BT_0871 (Diacylglycerol kinase-like, catalytic region), Bacteroides thetaiotaomicron

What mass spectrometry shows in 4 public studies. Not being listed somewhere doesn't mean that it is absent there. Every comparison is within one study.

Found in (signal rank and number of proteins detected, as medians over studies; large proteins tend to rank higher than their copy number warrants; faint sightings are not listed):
cultured cells [rank 840 of 1900 (4 studies, 610 to 1400)]
cultured cells (Bacteroides thetaiotaomicron with Agathobacter rectalis) [rank 1200 of 2000 (1 study)]

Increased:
whole cells of Bacteroides thetaiotaomicron VPI-5482; BT1221 (G6PDH) deletion vs wild type: 2.2-fold (n=6)
whole cells of Bacteroides thetaiotaomicron VPI-5482; rokA (glucokinase) deletion vs wild type: 1.8-fold (n=5)